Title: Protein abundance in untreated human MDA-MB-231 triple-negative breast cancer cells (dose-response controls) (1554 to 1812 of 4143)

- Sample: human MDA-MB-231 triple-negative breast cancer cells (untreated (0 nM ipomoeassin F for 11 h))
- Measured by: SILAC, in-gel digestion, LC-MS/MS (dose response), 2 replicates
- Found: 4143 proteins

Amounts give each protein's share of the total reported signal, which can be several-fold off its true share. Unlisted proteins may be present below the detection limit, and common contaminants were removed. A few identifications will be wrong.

1554. TMEM165 Putative divalent cation/proton antiporter TMEM165; 31 ppm
1555. SPCS2 Signal peptidase complex subunit 2; 31 ppm
1556. FAM98A Protein FAM98A; 31 ppm
1557. RPL36A Large ribosomal subunit protein eL42; 31 ppm
1558. SEC62 Translocation protein SEC62; 31 ppm
1559. SF3B4 Splicing factor 3B subunit 4; 31 ppm
1560. NDUFB4 NADH dehydrogenase [ubiquinone] 1 beta subcomplex subunit 4; 31 ppm
1561. DRG2 Developmentally-regulated GTP-binding protein 2; 31 ppm
1562. OCIAD1 OCIA domain-containing protein 1; 31 ppm
1563. BDH2 Dehydrogenase/reductase SDR family member 6; 31 ppm
1564. JUP Junction plakoglobin; 31 ppm
1565. MPRIP Myosin phosphatase Rho-interacting protein; 31 ppm
1566. NCLN BOS complex subunit NCLN; 31 ppm
1567. PURA Transcriptional activator protein Pur-alpha; 31 ppm
1568. CPT1A Carnitine O-palmitoyltransferase 1, liver isoform; 31 ppm
1569. TMEM205 Transmembrane protein 205; 31 ppm
1570. TBL3 Transducin beta-like protein 3; 31 ppm
1571. SLC35B2 Adenosine 3'-phospho 5'-phosphosulfate transporter 1; 31 ppm
1572. TIMM50 Mitochondrial import inner membrane translocase subunit TIM50; 31 ppm
1573. SART3 Spliceosome associated factor 3, U4/U6 recycling protein; 31 ppm
1574. HMGA2 High mobility group protein HMGI-C; 31 ppm
1575. SACM1L Phosphatidylinositol-3-phosphatase SAC1; 31 ppm
1576. SKP1 S-phase kinase-associated protein 1; 30 ppm
1577. CAP2 Adenylyl cyclase-associated protein 2; 30 ppm
1578. ACOT1/ACOT2 Acyl-coenzyme A thioesterase 1; 30 ppm
1579. FKBP5 Peptidyl-prolyl cis-trans isomerase FKBP5; 30 ppm
1580. RAB8A Ras-related protein Rab-8A; 30 ppm
1581. TUBA4A Tubulin alpha-4A chain; 30 ppm
1582. VPS4A Vacuolar protein sorting-associated protein 4A; 30 ppm
1583. P4HA1 Prolyl 4-hydroxylase subunit alpha-1; 30 ppm
1584. RAB23 Ras-related protein Rab-23; 30 ppm
1585. CBFB Core-binding factor subunit beta; 30 ppm
1586. RIC8A Chaperone Ric-8A; 30 ppm
1587. AK3 GTP:AMP phosphotransferase AK3, mitochondrial; 30 ppm
1588. CLNS1A Methylosome subunit pICln; 30 ppm
1589. PRPF31 U4/U6 small nuclear ribonucleoprotein Prp31; 30 ppm
1590. LSM8 U6 snRNA-associated Sm-like protein LSm8; 30 ppm
1591. GBP1 Guanylate-binding protein 1; 29 ppm
1592. HGS Hepatocyte growth factor-regulated tyrosine kinase substrate; 29 ppm
1593. RTN3 Reticulon-3; 29 ppm
1594. TBC1D2 TBC1 domain family member 2A; 29 ppm
1595. OGFR Opioid growth factor receptor; 29 ppm
1596. RANBP3 Ran-binding protein 3; 29 ppm
1597. MSH2 DNA mismatch repair protein Msh2; 29 ppm
1598. SNRPB2 U2 small nuclear ribonucleoprotein B''; 29 ppm
1599. NDUFB11 NADH dehydrogenase [ubiquinone] 1 beta subcomplex subunit 11, mitochondrial; 29 ppm
1600. NDUFV2 NADH dehydrogenase [ubiquinone] flavoprotein 2, mitochondrial; 29 ppm
1601. SNX12 Sorting nexin-12; 29 ppm
1602. NDC1 Nucleoporin NDC1; 29 ppm
1603. NIPSNAP3A Protein NipSnap homolog 3A; 29 ppm
1604. COA3 Cytochrome c oxidase assembly factor 3 homolog, mitochondrial; 29 ppm
1605. ARL1 ADP-ribosylation factor-like protein 1; 29 ppm
1606. LUZP1 Leucine zipper protein 1; 29 ppm
1607. CSNK2A2 Casein kinase II subunit alpha'; 29 ppm
1608. SRSF5 Serine/arginine-rich splicing factor 5; 29 ppm
1609. FHL2 Four and a half LIM domains protein 2; 29 ppm
1610. NFU1 NFU1 iron-sulfur cluster scaffold homolog, mitochondrial; 29 ppm
1611. ACSL5 Long-chain-fatty-acid--CoA ligase 5; 29 ppm
1612. PREP Prolyl endopeptidase; 29 ppm
1613. EXOSC3 Exosome complex component RRP40; 29 ppm
1614. GMDS GDP-mannose 4,6 dehydratase; 29 ppm
1615. ECE1 Endothelin-converting enzyme 1; 28 ppm
1616. DKC1 H/ACA ribonucleoprotein complex subunit DKC1; 28 ppm
1617. STK24 Serine/threonine-protein kinase 24; 28 ppm
1618. PMVK Phosphomevalonate kinase; 28 ppm
1619. NEK7 Serine/threonine-protein kinase Nek7; 28 ppm
1620. XPO5 Exportin-5; 28 ppm
1621. CTSC Dipeptidyl peptidase 1; 28 ppm
1622. AK6 Adenylate kinase isoenzyme 6; 28 ppm
1623. CALD1 Caldesmon; 28 ppm
1624. GATAD2A Transcriptional repressor p66-alpha; 28 ppm
1625. CBR3 Carbonyl reductase [NADPH] 3; 28 ppm
1626. GFUS GDP-L-fucose synthase; 28 ppm
1627. CASP3 Caspase-3; 28 ppm
1628. RAB27A Ras-related protein Rab-27A; 28 ppm
1629. MGST1 Microsomal glutathione S-transferase 1; 28 ppm
1630. GEMIN5 Gem-associated protein 5; 28 ppm
1631. SOAT1 Sterol O-acyltransferase 1; 28 ppm
1632. DNAJB6 DnaJ homolog subfamily B member 6; 28 ppm
1633. TTC9C Tetratricopeptide repeat protein 9C; 28 ppm
1634. DPP9 Dipeptidyl peptidase 9; 28 ppm
1635. GLTP Glycolipid transfer protein; 28 ppm
1636. TRAF1 TNF receptor-associated factor 1; 28 ppm
1637. IRGQ Immunity-related GTPase family Q protein; 28 ppm
1638. UBL4A Ubiquitin-like protein 4A; 27 ppm
1639. SMS Spermine synthase; 27 ppm
1640. MAP2K1 Dual specificity mitogen-activated protein kinase kinase 1; 27 ppm
1641. GLRX Glutaredoxin-1; 27 ppm
1642. PCYT1A Choline-phosphate cytidylyltransferase A; 27 ppm
1643. MCMBP Mini-chromosome maintenance complex-binding protein; 27 ppm
1644. NXN Nucleoredoxin; 27 ppm
1645. PQBP1 Polyglutamine-binding protein 1; 27 ppm
1646. PRRC2C Protein PRRC2C; 27 ppm
1647. ATP5F1D ATP synthase F(1) complex subunit delta, mitochondrial; 27 ppm
1648. SF3A2 Splicing factor 3A subunit 2; 27 ppm
1649. TRMT112 Multifunctional methyltransferase subunit TRM112-like protein; 27 ppm
1650. RFC3 Replication factor C subunit 3; 27 ppm
1651. BTF3 Transcription factor BTF3; 27 ppm
1652. CIRBP Cold-inducible RNA-binding protein; 27 ppm
1653. BROX BRO1 domain-containing protein BROX; 27 ppm
1654. RPL34 Large ribosomal subunit protein eL34; 27 ppm
1655. LUC7L3 Luc7-like protein 3; 26 ppm
1656. LYPLA1 Acyl-protein thioesterase 1; 26 ppm
1657. WBP2 WW domain-binding protein 2; 26 ppm
1658. NRBP1 Nuclear receptor-binding protein; 26 ppm
1659. MRPS23 Small ribosomal subunit protein mS23; 26 ppm
1660. GNL3 Guanine nucleotide-binding protein-like 3; 26 ppm
1661. NUP37 Nucleoporin Nup37; 26 ppm
1662. ATP5IF1 ATPase inhibitor, mitochondrial; 26 ppm
1663. ZNF593 Zinc finger protein 593; 26 ppm
1664. RABIF Guanine nucleotide exchange factor MSS4; 26 ppm
1665. TPP2 Tripeptidyl-peptidase 2; 26 ppm
1666. FXR2 RNA-binding protein FXR2; 26 ppm
1667. RABGGTB Geranylgeranyl transferase type-2 subunit beta; 26 ppm
1668. UBL5 Ubiquitin-like protein 5; 26 ppm
1669. WDR12 Ribosome biogenesis protein WDR12; 26 ppm
1670. NUP88 Nuclear pore complex protein Nup88; 26 ppm
1671. MRPL1 Large ribosomal subunit protein uL1m; 26 ppm
1672. MRPL13 Large ribosomal subunit protein uL13m; 26 ppm
1673. ASPSCR1 Tether containing UBX domain for GLUT4; 26 ppm
1674. TRMT10C tRNA methyltransferase 10 homolog C; 26 ppm
1675. PLS1 Plastin-1; 26 ppm
1676. PTRH2 Peptidyl-tRNA hydrolase 2, mitochondrial; 26 ppm
1677. AP3S1 AP-3 complex subunit sigma-1; 26 ppm
1678. CALB2 Calretinin; 26 ppm
1679. RAB32 Ras-related protein Rab-32; 26 ppm
1680. MYO6 Unconventional myosin-VI; 26 ppm
1681. NDRG3 Protein NDRG3; 26 ppm
1682. ARHGEF18 Rho guanine nucleotide exchange factor 18; 26 ppm
1683. CKS1B Cyclin-dependent kinases regulatory subunit 1; 26 ppm
1684. NDUFA13 NADH dehydrogenase [ubiquinone] 1 alpha subcomplex subunit 13; 26 ppm
1685. VRK1 Serine/threonine-protein kinase VRK1; 26 ppm
1686. SEC23B Protein transport protein Sec23B; 26 ppm
1687. COX6C Cytochrome c oxidase subunit 6C; 26 ppm
1688. ARL6IP1 ADP-ribosylation factor-like protein 6-interacting protein 1; 25 ppm
1689. LAMTOR1 Ragulator complex protein LAMTOR1; 25 ppm
1690. ATP5PF ATP synthase peripheral stalk subunit F6, mitochondrial; 25 ppm
1691. FTH1 Ferritin heavy chain; 25 ppm
1692. ARFIP2 Arfaptin-2; 25 ppm
1693. TXNDC9 Thioredoxin domain-containing protein 9; 25 ppm
1694. PARVA Alpha-parvin; 25 ppm
1695. CWC15 Spliceosome-associated protein CWC15 homolog; 25 ppm
1696. PCYT2 Ethanolamine-phosphate cytidylyltransferase; 25 ppm
1697. UBLCP1 Ubiquitin-like domain-containing CTD phosphatase 1; 25 ppm
1698. CAB39 Calcium-binding protein 39; 25 ppm
1699. CISD2 CDGSH iron-sulfur domain-containing protein 2; 25 ppm
1700. SLC25A4 ADP/ATP translocase 1; 25 ppm
1701. GMPR2 GMP reductase 2; 25 ppm
1702. ACY1 Aminoacylase-1; 25 ppm
1703. ERAP1 Endoplasmic reticulum aminopeptidase 1; 25 ppm
1704. ESAM Endothelial cell-selective adhesion molecule; 25 ppm
1705. BAIAP2 BAR/IMD domain-containing adapter protein 2; 25 ppm
1706. HEBP2 Heme-binding protein 2; 25 ppm
1707. TCERG1 Transcription elongation regulator 1; 25 ppm
1708. DNAH9 Dynein axonemal heavy chain 9; 25 ppm
1709. PMM2 Phosphomannomutase 2; 25 ppm
1710. TTN Titin; 25 ppm
1711. GMPPA Mannose-1-phosphate guanylyltransferase regulatory subunit alpha; 25 ppm
1712. ABCF3 ATP-binding cassette sub-family F member 3; 25 ppm
1713. ESYT2 Extended synaptotagmin-2; 25 ppm
1714. ACAA1 3-ketoacyl-CoA thiolase, peroxisomal; 25 ppm
1715. ADAR Double-stranded RNA-specific adenosine deaminase; 25 ppm
1716. UBQLN2 Ubiquilin-2; 24 ppm
1717. BACC1 BPTF-associated chromatin complex component 1; 24 ppm
1718. LYPLA2 Acyl-protein thioesterase 2; 24 ppm
1719. GPKOW G-patch domain and KOW motifs-containing protein; 24 ppm
1720. KIF2C Kinesin-like protein KIF2C; 24 ppm
1721. CHD4 Chromodomain-helicase-DNA-binding protein 4; 24 ppm
1722. NPM3 Nucleoplasmin-3; 24 ppm
1723. BCCIP BRCA2 and CDKN1A-interacting protein; 24 ppm
1724. RNPS1 RNA-binding protein with serine-rich domain 1; 24 ppm
1725. BCAT2 Branched-chain-amino-acid aminotransferase, mitochondrial; 24 ppm
1726. IGFBP7 Insulin-like growth factor-binding protein 7; 24 ppm
1727. EXOSC2 Exosome complex component RRP4; 24 ppm
1728. NCAPG Condensin complex subunit 3; 24 ppm
1729. NUDT4 Diphosphoinositol polyphosphate phosphohydrolase 2; 24 ppm
1730. CCNB1 G2/mitotic-specific cyclin-B1; 24 ppm
1731. CDKN2AIP CDKN2A-interacting protein; 24 ppm
1732. SEC13 Protein SEC13 homolog; 24 ppm
1733. MCAM Cell surface glycoprotein MUC18; 24 ppm
1734. UBE2J1 Ubiquitin-conjugating enzyme E2 J1; 24 ppm
1735. NUP50 Nuclear pore complex protein Nup50; 24 ppm
1736. SPAG7 Sperm-associated antigen 7; 24 ppm
1737. PTGES Prostaglandin E synthase; 24 ppm
1738. ACTR10 Actin-related protein 10; 24 ppm
1739. USP39 Ubiquitin carboxyl-terminal hydrolase 39; 24 ppm
1740. CIAO2B Cytosolic iron-sulfur assembly component 2B; 24 ppm
1741. EMC4 ER membrane protein complex subunit 4; 24 ppm
1742. CHERP Calcium homeostasis endoplasmic reticulum protein; 24 ppm
1743. GNAI3 Guanine nucleotide-binding protein G(i) subunit alpha-3; 24 ppm
1744. DAP3 Small ribosomal subunit protein mS29; 24 ppm
1745. ALDH3A2 Aldehyde dehydrogenase family 3 member A2; 24 ppm
1746. METAP1 Methionine aminopeptidase 1; 23 ppm
1747. PLCB3 1-phosphatidylinositol 4,5-bisphosphate phosphodiesterase beta-3; 23 ppm
1748. LPP Lipoma-preferred partner; 23 ppm
1749. YLPM1 YLP motif-containing protein 1; 23 ppm
1750. RANBP2 E3 SUMO-protein ligase RanBP2; 23 ppm
1751. AFG3L2 Mitochondrial inner membrane m-AAA protease component AFG3L2; 23 ppm
1752. EPS15L1 Epidermal growth factor receptor substrate 15-like 1; 23 ppm
1753. ATP5MK ATP synthase F(0) complex subunit k, mitochondrial; 23 ppm
1754. NDUFA5 NADH dehydrogenase [ubiquinone] 1 alpha subcomplex subunit 5; 23 ppm
1755. KHDRBS3 KH domain-containing, RNA-binding, signal transduction-associated protein 3; 23 ppm
1756. SMCHD1 Structural maintenance of chromosomes flexible hinge domain-containing protein 1; 23 ppm
1757. DCTN4 Dynactin subunit 4; 23 ppm
1758. NDUFA2 NADH dehydrogenase [ubiquinone] 1 alpha subcomplex subunit 2; 23 ppm
1759. HAT1 Histone acetyltransferase type B catalytic subunit; 23 ppm
1760. NUTF2 Nuclear transport factor 2; 23 ppm
1761. TBC1D13 TBC1 domain family member 13; 23 ppm
1762. DPM1 Dolichol-phosphate mannosyltransferase subunit 1; 23 ppm
1763. MYLK Myosin light chain kinase, smooth muscle; 23 ppm
1764. ERGIC1 Endoplasmic reticulum-Golgi intermediate compartment protein 1; 23 ppm
1765. GATD3 Glutamine amidotransferase-like class 1 domain-containing protein 3, mitochondrial; 23 ppm
1766. RAD50 DNA repair protein RAD50; 23 ppm
1767. PGP Glycerol-3-phosphate phosphatase; 23 ppm
1768. COX17 Cytochrome c oxidase copper chaperone; 23 ppm
1769. SNAP29 Synaptosomal-associated protein 29; 23 ppm
1770. AASDHPPT L-aminoadipate-semialdehyde dehydrogenase-phosphopantetheinyl transferase; 23 ppm
1771. TNS3 Tensin-3; 23 ppm
1772. STXBP2 Syntaxin-binding protein 2; 23 ppm
1773. SDF2 Stromal cell-derived factor 2; 23 ppm
1774. SSR3 Translocon-associated protein subunit gamma; 23 ppm
1775. STX12 Syntaxin-12; 23 ppm
1776. FAH Fumarylacetoacetase; 23 ppm
1777. BBS7 BBSome complex member BBS7; 23 ppm
1778. CLPX ATP-dependent clpX-like chaperone, mitochondrial; 23 ppm
1779. NHLRC2 NHL repeat-containing protein 2; 23 ppm
1780. CAMK2D Calcium/calmodulin-dependent protein kinase type II subunit delta; 23 ppm
1781. TMED7 Transmembrane emp24 domain-containing protein 7; 23 ppm
1782. ROCK2 Rho-associated protein kinase 2; 23 ppm
1783. MFAP1 Microfibrillar-associated protein 1; 23 ppm
1784. PPA2 Inorganic pyrophosphatase 2, mitochondrial; 23 ppm
1785. AURKA Aurora kinase A; 23 ppm
1786. CYFIP1/CYFIP2 Cytoplasmic FMR1-interacting protein 1; 22 ppm
1787. FIP1L1 Pre-mRNA 3'-end-processing factor FIP1; 22 ppm
1788. FAM114A1 Protein NOXP20; 22 ppm
1789. SNW1 SNW domain-containing protein 1; 22 ppm
1790. CELF1 CUGBP Elav-like family member 1; 22 ppm
1791. TP53I3 Quinone oxidoreductase PIG3; 22 ppm
1792. PGM3 Phosphoacetylglucosamine mutase; 22 ppm
1793. ZC3HAV1 Zinc finger CCCH-type antiviral protein 1; 22 ppm
1794. HSD17B11 Estradiol 17-beta-dehydrogenase 11; 22 ppm
1795. CRIP2 Cysteine-rich protein 2; 22 ppm
1796. PDCL3 Phosducin-like protein 3; 22 ppm
1797. RAB5B Ras-related protein Rab-5B; 22 ppm
1798. PLOD3 Multifunctional procollagen lysine hydroxylase and glycosyltransferase LH3; 22 ppm
1799. CD47 Leukocyte surface antigen CD47; 22 ppm
1800. RPS29 Small ribosomal subunit protein uS14; 22 ppm
1801. MRE11 Double-strand break repair protein MRE11; 22 ppm
1802. HMBS Porphobilinogen deaminase; 22 ppm
1803. TMEM263 Transmembrane protein 263; 22 ppm
1804. FKBP2 Peptidyl-prolyl cis-trans isomerase FKBP2; 22 ppm
1805. SNRPG/SNRPGP15 Small nuclear ribonucleoprotein G; 22 ppm
1806. DIMT1 Dimethyladenosine transferase; 22 ppm
1807. MTX2 Metaxin-2; 22 ppm
1808. EMG1 Ribosomal RNA small subunit methyltransferase NEP1; 22 ppm
1809. EPHX1 Epoxide hydrolase 1; 22 ppm
1810. MPDU1 Mannose-P-dolichol utilization defect 1 protein; 22 ppm
1811. CHMP2A Charged multivesicular body protein 2a; 22 ppm
1812. LPXN Leupaxin; 22 ppm